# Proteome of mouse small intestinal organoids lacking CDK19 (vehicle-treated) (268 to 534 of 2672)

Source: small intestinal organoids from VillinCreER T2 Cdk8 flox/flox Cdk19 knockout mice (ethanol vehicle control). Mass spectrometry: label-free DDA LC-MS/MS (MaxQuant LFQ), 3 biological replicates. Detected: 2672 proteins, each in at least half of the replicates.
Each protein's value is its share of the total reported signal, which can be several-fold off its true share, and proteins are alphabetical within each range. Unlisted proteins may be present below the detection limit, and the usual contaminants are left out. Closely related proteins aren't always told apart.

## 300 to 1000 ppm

Aars1
Abcb1a
Acaa1a/Acaa1b
Acat1
Acat2
Acly
Aco1
Actb
Actr3
Adh1
Aifm1
Ak3
Akr1a1
Akr1c13
Aldh1a7
Aldh9a1
Alyref/Alyref2
Ang4
Anpep
Ap1b1
Arf1/Arf3/Arf2
Arhgdia
Arpc1b
Atp5f1c
Atp5f1d
Atp5if1
Atp5pb
Atp5pf
Bpnt1
Bsg
Btf3
C1qbp
Cap1
Caprin1
Capza2
Capzb
Cbr1
Cbx3
Clca1
Clca4a
Clic1
Cnbp
Copa
Copb1
Copg1
Cox5b
Cox6b1
Cox6c
Ctnnb1
Ctsb
Cyb5r3
Cyc1
Cyp51a1
Ddost
Ddx1
Ddx21
Ddx3x/D1Pas1
Defa21/Defa22
Defa29
Dhrs4
Dhx9
Dld
Dlst
Dmbt1
Dsg2
Echs1
Eif2s1
Eif3b
Eif4b
Eif4g1
Eif5
Enpep
Eps8l2
Eps8l3
Erh
Ero1a
Erp44
Etfb
Fabp2
Fbp2
Fdps
G3bp1
G6pdx
Glud1
Gmds
Got2
Gpa33
Gpd1
Gsr
Gstm3
H1-1
H2az2/H2az1
Hadhb
Hdgf
Hdlbp
Hint1
Hnrnpa0
Hnrnpc
Hnrnpd
Hnrnpul2
Hsd17b4
Hspg2
Idh2
Idi1
Immt
Impdh2
Ipo5
Itgb1
Jup
Lad1
Lap3
Lasp1
Lbr
Letm1
Lgals3bp
Lgals9
Lima1
Lrpprc
Lrrc59
Lta4h
Marcks
Matr3
Mcm3
Misp
Mki67
Mrpl41
MT-CO2
Mtch2
Myo1a
Myo1d
Myo6
Naca
Nars1
Nasp
Ndufb10
Ndufv1
Nherf1
Nolc1
Nono
Nop56
Nop58
Npepps
Nsdhl
Nucb1
Numa1
Ogdh
Otc
Park7
Pc
Pcbp2
Pcna
Pdcd4
Pdcd6ip
Pdha1
Pfkp
Pgls
Pgm1
Pgrmc1
Phb2
Phgdh
Pigr
Plin3
Pnliprp2
Por
Ppib
Ppp1r1b
Prdx3
Prdx4
Prdx5
Prpf19
Psap
Psat1
Psma5
Psma7
Psmc6
Psmd1
Psmd2
Psme1
Ptges3
Pycard
Rab11b/Rab11a
Ranbp1
Rars1
Rbbp4
Rbbp7
Rbp2
Rnh1
Rpl10/Rpl10l
Rpl10a
Rpl13
Rpl13a
Rpl14
Rpl15
Rpl17
Rpl19
Rpl21
Rpl22
Rpl23
Rpl23a
Rpl26
Rpl27a
Rpl31
Rpl9
Rpn2
Rps10
Rps11
Rps13
Rps15
Rps15a
Rps16
Rps17
Rps19
Rps21
Rps26
Rps27
Rps28
Rps6
Rps7
Rps8
Rps9
Sdhb
Sec61b
Serpinb6
Sf3a1
Slc12a2
Slc25a3
Smim24
Snrnp200
Snu13
Sord
Sri
Srrm2
Srsf1
Srsf2
Srsf6
Srsf7
Ssb
Ssr1
St13
Suclg1
Suclg2
Syncrip
Tardbp
Tcp1
Thrap3
Tjp2
Tomm70
Tpd52
Tpm3
Tpr
Tpt1
Trap1
Tuba1b
Txndc5
Txnl1
U2af2
Ube2n
Uqcrb
Uqcrfs1
Uqcrh
Vapa
Vars1
Vcl
Wdr1
Ywhab
Ywhah
Ywhaq